ZCCHC12 (Zinc finger CCHC domain-containing protein 12) in Homo sapiens

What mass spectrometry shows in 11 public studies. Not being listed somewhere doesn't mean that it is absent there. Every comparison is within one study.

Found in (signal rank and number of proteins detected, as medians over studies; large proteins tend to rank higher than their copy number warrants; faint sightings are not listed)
* lymph node	rank 1400 of 2000 (1 study)
* HEK293T cells	rank 4900 of 8500 (3 studies, 3600 to 5800)
* iPSC-derived dopaminergic neurons	rank 5700 of 8800 (1 study)

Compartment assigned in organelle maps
* nucleus	HEK293 cells

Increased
* MG132 vs untreated, in wild type — human HEK293 cells — 7.1-fold (n=3)
* MLN4924 (2 µM, 6 h) vs DMSO — human HEK293T cells — 2.2-fold (n=3)
* MLN4924 (2 µM, 24 h) vs DMSO — human HEK293T cells — 3-fold (n=3)
* MG132 vs DMSO in cysteine-free medium — human HEK293T cells — quantified only in MG132 cys-free (n=4)

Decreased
* chronic heat stress 39 °C for 1 day vs 37 °C, Hsp90β knockout — human HEK293T cells — 1.7-fold (n=3)

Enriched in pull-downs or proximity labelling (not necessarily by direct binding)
* MAFG miniTurbo pull-down (DMSO) vs NLS-miniTurbo control — streptavidin pull-downs of biotinylated proteins from human HEK293T cells expressing miniTurbo fusions — quantified only in MAFG DMSO (n=2)